## fmoda – Fibromodulin in Danio rerio

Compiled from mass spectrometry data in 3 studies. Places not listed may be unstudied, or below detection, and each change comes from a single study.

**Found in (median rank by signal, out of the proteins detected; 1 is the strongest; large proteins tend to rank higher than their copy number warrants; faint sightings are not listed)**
- larval trunk: #740 of 5700 (1 study)
- eye: #550 of 2700 (1 study)
- larva: #920 of 6000 (1 study)